PIP2 40:6

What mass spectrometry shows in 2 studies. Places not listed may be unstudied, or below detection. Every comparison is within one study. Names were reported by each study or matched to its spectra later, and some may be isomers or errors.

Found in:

  A549-ACE2 cells (Homo sapiens)  1 study
  cerebral cortex (Mus musculus)  1 study
  embryonic brain hemisphere (Mus musculus)  1 study

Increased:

  Mboat7 knockout vs heterozygous, at E11.5, in embryonic brain cortex of C57BL/6N mice: 3.9× (n=3)
  Mboat7 knockout vs heterozygous, at E12.5, in embryonic brain cortex of C57BL/6N mice: 4.3× (n=3)
  neural-specific (Sox1-Cre) Mboat7 knockout vs Sox1-Cre heterozygous, at E12.5, in embryonic brain cortex of C57BL/6N mice: 3.2× (n=4)
  Mboat7 knockout vs heterozygous, at E13.5, in embryonic brain cortex of C57BL/6N mice: 5.1× (n=6); this study has 2 more such comparisons